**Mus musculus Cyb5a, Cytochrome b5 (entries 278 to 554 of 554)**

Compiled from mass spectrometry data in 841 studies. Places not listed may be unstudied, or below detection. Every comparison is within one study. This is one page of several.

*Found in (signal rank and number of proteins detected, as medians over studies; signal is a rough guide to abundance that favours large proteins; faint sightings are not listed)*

• cortical projection neurons | no. 990 of 1400 (1 study)
• superior mesenteric artery | no. 1300 of 2400 (1 study)
• retinal progenitor cells | no. 1800 of 4700 (1 study)
• Neuro-2a cells | no. 2200 of 6900 (3 studies, 1700 to 3300)
• pancreatic ductal adenocarcinoma xenograft (Homo sapiens with Mus musculus) | no. 1400 of 2800 (1 study)
• blood progenitor cells | no. 2500 of 8300 (1 study)
• KP-1 cells | no. 1600 of 3600 (1 study)
• corpus callosum | no. 2000 of 5100 (2 studies, 940 to 3000)
• fibroblasts | no. 2200 of 6400 (2 studies, 1400 to 3000)
• thoracic aorta | no. 1800 of 4400 (2 studies, 260 to 3400)
• inhibitory forebrain neurons | no. 1700 of 3800 (1 study)
• flexor digitorum brevis muscle | no. 1100 of 1700 (1 study)
• blood basophils | no. 1700 of 3700 (1 study)
• cortical astrocytes | no. 2200 of 6500 (1 study)
• TtT/GF cells | no. 1200 of 2000 (1 study)
• ear dermis | no. 1200 of 2000 (1 study)
• Th17 cells | no. 1900 of 4600 (2 studies, 830 to 3000)
• back skin dermis | no. 1200 of 1900 (1 study)
• B16-F10 cells | no. 2400 of 7400 (1 study)
• triceps brachii muscle | no. 1300 of 2000 (1 study)
• MEF cells | no. 2100 of 5100 (1 study)
• Purkinje cells | no. 1500 of 2600 (1 study)
• preMegE bone marrow progenitors | no. 1900 of 4200 (1 study)
• mammary xenograft tumor (Homo sapiens with Mus musculus) | no. 2600 of 8100 (1 study)
• preCFU-E bone marrow progenitors | no. 2000 of 4400 (1 study)
• late 1-cell embryo | no. 2200 of 5200 (2 studies, 750 to 3600)
• MIN6 cells | no. 2300 of 5600 (2 studies, 1200 to 3400)
• neocortex | no. 2200 of 5100 (1 study)
• cortical neurons (Mus musculus with West Nile virus) | no. 2200 of 4800 (1 study)
• induced regulatory T cells | no. 1900 of 3800 (1 study)
• spinal cord | no. 1800 of 3400 (4 studies, 1300 to 2000)
• blastocyst | no. 2100 of 4300 (4 studies, 820 to 2600)
• bone marrow pro/pre-B cells | no. 2100 of 4200 (1 study)
• diaphragm | no. 2500 of 6100 (1 study)
• spermatogonia | no. 2500 of 5900 (2 studies, 2000 to 3100)
• pancreatic beta cells | no. 1800 of 2700 (2 studies, 380 to 3100)
• thalamus | no. 2500 of 5200 (2 studies, 1000 to 4000)
• nucleus pulposus | no. 2300 of 4300 (1 study)
• lens | no. 2000 of 3200 (1 study)
• NCU10K cells | no. 2100 of 3600 (1 study)
• B16 cells | no. 2700 of 5600 (1 study)
• N9 microglia | no. 2900 of 6300 (1 study)
• synovial fluid cells | no. 2100 of 3100 (1 study)
• olfactory bulb | no. 2300 of 3600 (3 studies, 1300 to 2800)
• natural killer cells | no. 2600 of 4600 (1 study)
• cultured hippocampal neurons | no. 2500 of 4400 (1 study)
• B cells | no. 3200 of 6800 (2 studies, 2300 to 4100)
• activated B cells | no. 3400 of 7800 (2 studies, 3400 to 3500)
• spleen B cells | no. 2800 of 5300 (1 study)
• Pfa1 cells | no. 2600 of 4100 (1 study)
• activated CD4+ T cells | no. 2800 of 4600 (2 studies, 2700 to 2800)
• hippocampal graft (Homo sapiens with Mus musculus) | no. 3600 of 7600 (1 study)
• prefrontal cortex | no. 3300 of 6200 (3 studies, 1300 to 3400)
• dentate gyrus | no. 2900 of 4700 (1 study)
• round spermatids | no. 3300 of 6100 (2 studies, 2300 to 4400)
• lymph node T cells | no. 3600 of 7000 (1 study)
• forebrain excitatory neurons | no. 3100 of 4700 (1 study)
• primary neurons | no. 4500 of 9200 (1 study)
• MH22a cells | no. 3800 of 6300 (1 study)
• spinal cord neural stem cells | no. 3700 of 5400 (1 study)
• LLC cells | no. 3700 of 5500 (1 study)
• embryo head | no. 4400 of 7400 (1 study)
• NSC-34 cells | no. 4300 of 6300 (1 study)

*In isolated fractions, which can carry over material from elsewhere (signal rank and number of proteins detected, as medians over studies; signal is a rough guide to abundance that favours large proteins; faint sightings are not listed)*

• adipocytes, extracellular vesicles | no. 16 of 1800 (1 study)
• small intestinal epithelial cells, membranes | no. 39 of 6400 (1 study)
• liver, nuclear extract | no. 41 of 6500 (1 study)
• liver, membranes | no. 36 of 3500 (1 study)
• brain microvessels, microvascular fragments | no. 60 of 9100 (1 study)
• primary hepatocytes, culture medium | no. 37 of 2900 (1 study)
• liver, cytoplasm | no. 59 of 6600 (1 study)
• mesothelial cells, membranes | no. 57 of 6000 (1 study)
• kidney, nuclear extract | no. 67 of 7200 (1 study)
• gonadal white adipocytes, culture medium | no. 89 of 6900 (1 study)
• intestinal organoids, mitochondria | no. 56 of 2700 (1 study)
• bronchoalveolar lavage fluid, extracellular vesicles | no. 30 of 330 (1 study)
• liver, mitochondria | no. 72 of 1600 (9 studies, middle half 46 to 130)
• liver, nucleus | no. 110 of 2800 (1 study)
• dental epithelium, nucleus | no. 100 of 2000 (1 study)
• hepatic stellate cells, membranes | no. 170 of 3900 (1 study)
• primary hepatocytes, insoluble fraction | no. 140 of 2200 (1 study)
• liver, extracellular vesicles | no. 110 of 1400 (1 study)
• lung, nuclear extract | no. 290 of 7400 (1 study)
• RAW264.7 cells, phagosomes | no. 180 of 2800 (1 study)
• J774 macrophages, light membranes | no. 200 of 3100 (1 study)
• sciatic nerve, myelin | no. 120 of 1000 (1 study)
• splenic dendritic cells, intracellular compartment | no. 150 of 1500 (1 study)
• lung, extracellular vesicles | no. 230 of 2600 (1 study)
• cancer-associated fibroblasts, culture medium | no. 260 of 3400 (1 study)
• kidney, mitochondria | no. 160 of 1100 (2 studies, 45 to 270)
• brown adipocytes, mitochondria | no. 270 of 3200 (1 study)
• RAW264.7 cells, extracellular vesicles | no. 160 of 930 (1 study)
• induced regulatory T cells, cell surface | no. 270 of 2400 (1 study)
• lung, soluble fraction | no. 250 of 1900 (1 study)
• Tm1 cells, culture medium | no. 180 of 940 (1 study)
• bone marrow-derived macrophages, phagosomes | no. 300 of 2100 (1 study)
• Melan-a cells, culture medium | no. 200 of 850 (1 study)
• reprogrammed hepatocytes, culture medium | no. 300 of 1700 (1 study)
• tail tendon, soluble fraction | no. 370 of 2600 (1 study)
• lung, insoluble fraction | no. 320 of 2000 (1 study)
• blood plasma, extracellular vesicles | no. 200 of 670 (1 study)
• brown adipose tissue, mitochondria | no. 230 of 910 (2 studies, 200 to 260)
• kidney, integral membranes | no. 330 of 1700 (1 study)
• bone marrow, membranes | no. 740 of 8500 (1 study)
• splenic dendritic cells, plasma membrane | no. 320 of 1400 (1 study)
• blood serum, VLDL | no. 270 of 960 (1 study)
• heart, mitochondria | no. 400 of 2000 (3 studies, 210 to 780)
• intestine, integral membranes | no. 420 of 1900 (1 study)
• embryonic fibroblasts, membranes | no. 580 of 3700 (1 study)
• cortical neuron soma, soma | no. 730 of 5800 (1 study)
• kidney tubular epithelial cells, mitochondria | no. 360 of 1400 (1 study)
• hepatocytes, culture medium | no. 360 of 1400 (1 study)
• astrocytes, culture medium | no. 580 of 3400 (1 study)
• lung, integral membranes | no. 480 of 2200 (1 study)
• prefrontal cortex, synaptic membranes | no. 570 of 3100 (1 study)
• liver, post-nuclear supernatant | no. 640 of 3800 (1 study)
• hippocampus, synaptic membranes | no. 560 of 2900 (1 study)
• hippocampus, autophagic vesicles | no. 480 of 1800 (1 study)
• neocortex, polysomes | no. 500 of 2000 (1 study)
• liver, pericentric heterochromatin | no. 550 of 2100 (1 study)
• urinary bladder, integral membranes | no. 520 of 1800 (1 study)
• kidney, extracted fraction | no. 630 of 2300 (1 study)
• iKras PDAC cells, OOPS organic phase | no. 690 of 2600 (1 study)
• cerebellum, synaptic membranes | no. 750 of 3000 (1 study)
• brain, nucleus | no. 790 of 3100 (1 study)
• frontal cortex, synaptosomes | no. 810 of 3100 (1 study)
• hippocampus, synaptosomes | no. 1000 of 5000 (3 studies, 770 to 2100)
• skeletal muscle, soluble fraction | no. 820 of 3100 (1 study)
• small intestinal epithelial cells, cytosol | no. 1100 of 4900 (1 study)
• heart, membranes | no. 1200 of 4900 (1 study)
• stem cells, chromatin | no. 1100 of 4300 (1 study)
• inferior colliculus, synaptosome-enriched P2 fraction | no. 1200 of 4700 (1 study)
• cortical neuron neurites, neurites | no. 1200 of 4500 (1 study)
• embryonic stem cells, nucleus | no. 1500 of 6700 (1 study)
• cerebral cortex, synaptosomes | no. 1900 of 8100 (1 study)
• C2C12 cells, cytoplasm | no. 2100 of 6900 (1 study)
• striatum, synaptosomes | no. 2200 of 7800 (1 study)
• bone marrow, cytoplasm | no. 2200 of 8000 (1 study)

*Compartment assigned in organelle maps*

• endoplasmic reticulum and golgi apparatus | E14TG2a cells
• endoplasmic reticulum | cortical neurons

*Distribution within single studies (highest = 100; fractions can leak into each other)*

• liver mitochondria 100, kidney mitochondria 26, brown adipose tissue mitochondria 2, heart mitochondria 1
• liver 100, kidney 63, lung 50, heart 25, down to skeletal muscle 17
• liver 100, kidney 84, brain 21
• lung 100, kidney 87, thymus 18, spleen 3
• late 2-cell embryo 100, 4-cell embryo 97, late 1-cell embryo 93, MII oocytes 88, down to blastocyst 22
• tendon 100, muscle-tendon junction 24, skeletal muscle 21
• microglia 100, BV-2 cells 49, cultured microglia 14
• liver 100, kidney 67, brain 25
• liver 100, gonadal adipose tissue 90, subcutaneous white adipose tissue 78, kidney 68, down to spleen 4
• sciatic nerve 100, paw skin 61, dorsal root ganglion 44, dorsal spinal cord 22
• fractions of neural stem cells: whole 100, nucleus 78, cytosol 35
• fractions of 4T1 cells: 2800 g pellet 100, blebbisomes 48, motile vesicles 28, large extracellular vesicles 27, down to small extracellular vesicles 5

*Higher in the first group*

• secreted proteins in concentrated culture supernatant of mouse 9091 pancreatic cancer cells | trametinib plus nintedanib (7 days) vs untreated | 1.9x (n=3)
• primary B cells from mouse lymph nodes | activated vs naive | 1.6x (n=3)
• blood plasma of C57BL/6 (Black) mice | 5 days after Trypanosoma brucei brucei infection vs before infection, in control Black mice | 3.8x (n=4)
• cytoplasmic fraction of bone marrow cells from INR leukemic mice co-cultured with bone marrow endothelial cells | Compound 27 Elovl1 inhibitor (5 days) vs vehicle | 1.6x (n=3)
• sorted CD45-intermediate B220-intermediate IgM-negative pro- and pre-B cell precursors from bone marrow of mice | leukemia with homozygous mutant IL7R vs control pro/pre-B cells | 8.4x (n=3)
• extracellular vesicles from bronchoalveolar lavage fluid of C57BL/6J mice | ZL0454 vs no inhibitor, both with poly I:C | 8.9x (n=6)
• brown adipose tissue of mice | Emc3 knockout vs floxed control | 1.6x (n=3)
• C2C12 mouse myoblast cells | Zbed6 knockout vs wild type | 1.9x
• primary cortico-hippocampal neurons from Atg16l1flox:CAG-CreTmx mice cultured in vitro | Atg16l1 knockout (tamoxifen) vs wild type (ethanol) | 2x (n=3)
• mouse embryonic fibroblasts and early iPSC colonies during reprogramming with Yamanaka factors | CYLD-deficient vs wild-type, day 3 of reprogramming | 2.3x (n=3)
• mouse embryonic fibroblasts and early iPSC colonies during reprogramming with Yamanaka factors | CYLD-deficient vs wild-type, day 4 of reprogramming | 2.1x (n=3)
• mouse embryonic stem cells (E14TG2a) differentiated towards epiblast-like cells | 48 h of epiblast-like cell induction vs untreated | 1.8x (n=4)
• mouse embryonic stem cells (E14TG2a) differentiated towards epiblast-like cells | 72 h of epiblast-like cell induction vs untreated | 1.7x (n=4)
• female 1.8 XX mouse embryonic stem cells | XO vs XX wild type | 1.6x (n=6)
• mouse embryonic stem cell lines cultured in 2i medium without feeders | NOD vs B6 strain background | 1.6x (n=9)
• epiblast-like cells differentiated for 48 h from mouse J1 embryonic stem cells vs naive mouse J1 embryonic stem cells cultured in 2i/LIF | epiblast-like cells (48 h differentiation) vs naive embryonic stem cells, both wild type | 1.5x (n=3)
• mouse embryonic stem cell-derived gastruloids | 48 h vs 0 h | 2.6x (n=3)
• mouse embryonic stem cell-derived gastruloids | 72 h vs 0 h | 1.6x (n=3)
• heart tissue of mice | heterozygous Chchd10 mutant knock-in vs wild type | 2.1x (n=4)
• mouse HL-1 cardiomyocyte cells | hypoxia (10% O2) 48 h vs normoxia | 2.2x (n=3)
• neutrophils differentiated from mouse Hoxb8 cells for 4 days vs mouse Hoxb8 cell-derived progenitors, before differentiation | day 4 neutrophils vs day 0 progenitors, control cells | 1.6x (n=3)
• mini-gut organoids grown from mouse Lgr5+ intestinal stem cells in Matrigel | differentiated enterocyte-like state (Wnt inhibition with IWP-2) vs crypt-like state (Wnt stimulation with CHIR99021) | 3.8x (n=3)
• mini-gut organoids grown in Matrigel from mouse Lgr5+ intestinal stem cells | differentiated (Wnt inhibition, IWP-2) vs crypt-like (Wnt stimulation, CHIR99021) | 3.8x (n=3)
• cultured mouse keratinocytes co-cultured with dermal fibroblasts | Foxn1 overexpression vs GFP control, both in hypoxia | 1.5x
• kidney of C57BL/6J mice | 4 weeks vs 1 week of age | 3.5x (n=10)
• Slc33a1 knockout KPK mouse lung cancer cells | Slc33a1 knockout with empty vector vs Slc33a1 cDNA add-back | 1.3x (n=3)
• whole lenses of postnatal day 30 C57BL/6J mice vs whole lenses of postnatal day 1 C57BL/6J mice | postnatal day 30 vs postnatal day 1, wild type | 1.5x (n=3)
• liver of mice on Western diet | UCP1/SUCNR1 double knockout vs UCP1 knockout, both on Western diet | 1.4x
• liver of female Lal-/- (lysosomal acid lipase-deficient) mice | lanifibranor (30 mg/kg, 21 days) vs vehicle | 2x (n=4)
• peptidisc membrane protein library from liver of mice | high-fat diet with ethanol in drinking water vs untreated | 1.6x (n=3)
• cytoplasmic fraction of livers from 3-month-old C57BL/6 mice | hepatocyte-specific Atg7 knockout vs control | 1.9x
• cytoplasmic fraction of livers from 3-month-old C57BL/6 mice | hepatocyte Atg7 knockout with p62 S351A vs control | 1.7x
• cytoplasmic fraction of livers from 3-month-old C57BL/6 mice | hepatocyte Atg7 knockout with p62 T352A vs control | 1.5x
• distant normal liver tissue of mice with hepatocellular carcinoma | HCC recurrence vs no recurrence | 1.8x (n=7)
• quiescent primary lung fibroblasts from mice, grown to confluence in culture | 450 mOsm/l medium vs 350 mOsm/l control, both at 37 °C | 1.3x (n=2)
• cultured primary mouse mast cells | IL-4 vs untreated | 1.7x (n=4)
• cultured primary mouse mast cells | IgE and IL-4 vs untreated | 2.4x (n=4)
• cultured primary mouse mast cells | IL-4 and IL-33 vs untreated | 1.7x (n=4)
• cultured primary mouse mast cells | IgE, IL-4 and IL-33 vs untreated | 1.9x (n=4)
• mouse MH22a hepatoma cells | tirapazamine-resistant subline (kept in 5 µM tirapazamine) vs parental line | 1.7x (n=3)
• mouse NIH-3T3 fibroblasts | valinomycin with oleic acid vs valinomycin alone | quantified only in Valinomycin + oleic acid (n=3)
• oocytes isolated from mouse ovaries | postnatal day 5 vs day 2 | 2.3x (n=6)
• islets of Langerhans from young adult mice | beta-cell Atg7 knockout vs littermate control | 1.7x (n=3)
• sorted male germ cells from mouse testis | round spermatids vs late diplotene spermatocytes | 2.8x (n=3)
• small intestinal crypts of young mice | dietary restriction vs ad libitum feeding | 1.7x (n=4)
• sorted male germ cells from mouse testis | early diplotene vs late pachytene spermatocytes | 1.6x (n=3)
• superior mesenteric artery of 14-week-old mice | smooth muscle-specific LRP1 knockout vs wild type | 7.5x (n=4)
• testis of 11-month-old male mice | human aromatase overexpression (AROM+) vs wild type | 1.9x (n=3)
• testes of adult mice | Mov10l1 conditional knockout vs littermate control | 1.6x (n=5)

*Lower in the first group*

• conditioned medium of lethally irradiated mouse 3T3-J2 fibroblast feeder cells | low-quality vs standard-quality feeder layer, medium at 16 h | 2.7x (n=3)
• mouse oocytes and preimplantation embryos | 8-cell embryo vs 4-cell embryo | 1.7x (n=3)
• adipocyte-derived extracellular vesicles from epididymal white adipose tissue of male C57BL/6J mice, isolated by ultracentrifugation | obese vs lean mice, ultracentrifugation-isolated AdEVs | 2.3x (n=4)
• primary B cells from mouse lymph nodes, activated in culture | LPS + IL-4 stimulation vs naive | 5x (n=3)
• CD19+ B cells sorted from lymph nodes of adult C57BL/6 mice | LPS and IL-4 (24 h) vs naive | 2.8x (n=3)
• splenic CD23+ B cells from mice, purified and stimulated in vitro | TLR9 ligand added vs none, in wild-type B cells stimulated with anti-IgM and anti-CD40 | 1.9x (n=4)
• splenic CD23+ B cells from mice, purified and stimulated in vitro | TLR9 ligand added vs none, in Rock1 knockout B cells stimulated with anti-IgM and anti-CD40 | 1.6x (n=4)
• blastocysts from C57BL/6J female x PWK/PhJ male mice, cultured in vitro from 8-cell embryos vs full-grown oocytes of C57BL/6J female mice | blastocyst vs full-grown oocyte | 4.5x (n=2)
• blood plasma of haptoglobin-knockout mice | 12 days after Trypanosoma brucei brucei infection vs before infection, in haptoglobin-knockout mice | 2x (n=3)
• mouse CD8 T cells activated and expanded in culture for 8 days | Dot1l knockout vs wild type | 1.7x (n=4)
• mouse CD8 T cells activated and expanded in culture for 8 days | SGC-0946 vs DMSO | 1.6x (n=4)
• CD8+ T cells from wild-type mice | CD3/CD28 stimulation for 48 h vs not stimulated, Foxk1 knockout | 1.7x (n=4)
• epididymal visceral white adipose tissue of mice | 8 weeks high-fat diet vs 8 weeks regular chow | 7.3x (n=5)
• epididymal visceral white adipose tissue of mice | 4 weeks high-fat diet then 4 weeks chow vs 8 weeks regular chow | 3.4x (n=5)
• kidney of adult mice | unilateral ureteral obstruction vs sham operation | 4.6x (n=5)
• whole lenses of postnatal day 1 C57BL/6J mice vs whole lenses of embryonic day 15.5 C57BL/6J mice | postnatal day 1 vs embryonic day 15.5, wild type | 1.4x (n=3)
• mitochondria isolated from liver of adult C3H/HeJ mice | DEN-induced tumor vs saline-treated liver | 2.2x (n=8)
• mitochondria isolated from liver of adult C3H/HeJ mice | DEN-induced tumor vs nontumor tissue of DEN-treated mice | 1.6x (n=9)
• liver of C57BL/6N-background mice | Apc/Smad4 intestinal cancer cachexia vs wild-type littermates, females | 1.3x (n=2)
• liver of BALB/c nude mice | SEKI melanoma xenograft cachexia vs tumour-free controls, females | 1.3x (n=2)
• liver of male C57BL/6 mice | CCl4 vs olive oil control | 1.3x (n=3)
• liver of LAP-tTA/tetO-MYC mice | MYC-driven hepatocellular carcinoma (MYC on) vs normal liver (MYC off) | 11x (n=9)
• liver of adult male CD2F1 mice | C26 tumour-bearing cachexia vs PBS control, both vehicle-treated | 1.6x (n=4)
• lung tissue of mice | bleomycin vs saline, in Vcan heterozygous mice | 1.6x (n=3)
• allograft tumors of mouse melanoma cells grown in C57BL/6 mice | Ndufs4 knockout vs non-targeting control | 1.6x (n=4)
• oocyte-like cells (mini-oocytes) induced in culture from mouse embryonic stem cells vs fully grown oocytes collected from ovaries of mice | 8F mini-oocytes (day 21) vs in vivo fully grown oocytes | 2x (n=3)
• naive CD4+ T cells purified from spleens of mice | 24 h activation with anti-CD3/CD28 vs resting, young mice | 1.7x (n=3)
• mouse NIH-3T3 fibroblasts | valinomycin vs vehicle | quantified only in DMSO control (n=3)
• splenic B cells from adult C57BL/6J mice | fluvastatin pre-treatment vs none, both LPS + IL-4 in normal medium | 2.1x (n=4)
• visceral white adipose tissue of adult male C57BL/6 mice | high-fat diet vs control diet | 1.8x (n=6)

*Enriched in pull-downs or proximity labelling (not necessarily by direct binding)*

• streptavidin pull-downs of biotinylated proteins from cortex of adult mice with astrocyte-specific AAV expression | astrocyte TurboID pull-down vs tdTomato control pull-down, both PBS-injected | 3x (n=3)
• streptavidin pull-downs of biotinylated proteins from cortex of adult mice with astrocyte-specific AAV expression | astrocyte TurboID pull-down vs tdTomato control pull-down, both LPS-injected | 4.7x (n=3)
• streptavidin pull-downs of V5-FZD4-BioID from mouse bEnd.3 brain endothelial cells vs streptavidin pull-downs of GFP-BioID from mouse bEnd.3 brain endothelial cells | FZD4-BioID pull-down vs GFP-BioID pull-down | 21x (n=2)
• Strep-Tactin pull-downs from short-term expanded primary CD4+ T cells of mice | CD5-OST pull-down vs wild-type control pull-down, anti-CD3 and anti-CD4 stimulation for 120 s | 2.9x (n=3)
• streptavidin pull-downs of mitochondrial proximity-labeled proteins from dissociated kidney cells of healthy C57BL/6 mice | photocatalyst CAT-S labeling vs no-catalyst control | 2.5x (n=3)
• pull-downs from nucleolar fractions of livers of wild-type mice vs pull-downs from pooled nucleoplasmic and nucleolar fractions of livers of wild-type mice | BMAL1 pull-down vs IgG, nucleolar fraction at ZT20 | 2.3x (n=4)
• sciatic nerve axoplasm of mice, pulled down with biotinylated RNA | B2 SINE 5' fragment RNA pull-down vs biotin-only pull-down | 3.6x (n=3)
• sciatic nerve axoplasm of mice, pulled down with biotinylated RNA | B2 SINE 3' fragment RNA pull-down vs biotin-only pull-down | 2.5x (n=3)

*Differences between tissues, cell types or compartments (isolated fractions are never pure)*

• extracellular vesicles from mouse 4T1 breast cancer cells | MoVes vs small EVs | 5.5x higher (n=3)
• Mus musculus brain | MDVs vs parental mitochondria, PINK1 knockout | 13x higher (n=3)
• Mus musculus | brain capillary fraction vs whole brain lysate | 2.3x higher (n=4)
• Mus musculus | isolated brain endothelial cells vs full brain tissue | 3.3x higher (n=4)
• Mus musculus | GFP-positive interneurons vs GFP-negative cells, both sham | 2x lower (n=6)
• Mus musculus | dorsal spinal cord vs dorsal root ganglia | 2x lower (n=6)
• FACS-sorted cells from mouse embryonic stem cell-derived gastruloids | BFP-positive vs reporter-negative cells | 2x higher (n=3)
• FACS-sorted cells from mouse embryonic stem cell-derived gastruloids | GFP-positive vs reporter-negative cells | 1.5x higher (n=3)
• Mus musculus mitochondria | heart vs brown adipose tissue | 3.3x lower (n=5)
• laser-capture microdissected regions of mouse small intestine | crypt region (Paneth cell-enriched) vs villi | 3.8x lower (n=3)
• Mus musculus mitochondria | kidney vs liver | 3.7x lower (n=5)
• Mus musculus | kidney vs brain | 4x higher (n=2)
• Mus musculus | kidney vs brain | 2.6x higher (n=2)
• Mus musculus nuclear extract | kidney vs liver, ZT10 | 3.1x lower (n=3)
• Mus musculus | abscess vs cortex, 4 days post infection | 2.3x lower (n=3)
• Mus musculus | Lgr5-high cells vs Lgr5-low cells | 1.9x lower (n=12)
• Mus musculus mitochondria | liver vs heart | 150x higher (n=5)
• hepatocytes sorted by CD73 and E-cadherin from mouse liver | lobule layer 8 vs lobule layer 1 | 3.2x lower (n=5)
• Mus musculus | liver vs kidney | 1.5x higher (n=4)
• Mus musculus | liver vs brain | 4.9x higher (n=2)
• Mus musculus liver | pericentric heterochromatin vs whole nuclei, liver | 11x lower (n=3)
• Mus musculus | liver vs brain | 3.9x higher (n=2)
• Mus musculus membranes | lung vs liver | 3x lower (n=3)
• Mus musculus nuclear extract | lung vs liver, ZT7 | 2.4x lower (n=3)
• Mus musculus nuclear extract | lung vs liver, ZT10 | 6.2x lower (n=3)
• Mus musculus | mesangial cells vs endothelial cells | 1.7x higher (n=5)
• mouse neural stem cells | nucleus vs cytosol | 2.2x higher (n=4)
• Mus musculus | sorted mast cells vs total peritoneal exudate cells | 7.7x higher (n=6)
• Mus musculus | pDC vs cDC1 | 2.8x lower (n=4)
• Mus musculus | podocytes vs endothelial cells | 1.8x higher (n=5)
• Mus musculus | epithelial cell-enriched fraction vs whole jejunum tissue | 2.2x higher (n=9)
• Mus musculus T-cell blasts | TIS vs parental cell lysate | 5x lower (n=3)
• Mus musculus T-cell blasts | exosomes vs parental cell lysate | 16x lower (n=3)
• Mus musculus T-cell blasts | TIS vs parental cell lysate | 14x lower (n=3)
• Mus musculus T-cell blasts | exosomes vs parental cell lysate | 8.5x lower (n=3)
• soleus muscle of mice, dissected into parts | tendon vs central muscle | 5.1x higher (n=4)
• soleus muscle of mice, dissected into parts | tendon vs muscle-tendon junction | 3.7x higher (n=4)
• Mus musculus | thymus vs spleen | 5.8x higher (n=3)

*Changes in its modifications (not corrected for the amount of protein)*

• S23 phosphorylation (P56395): liver of mice | long-acting glucagon analogue vs vehicle, chow diet | 1.9x higher (n=4)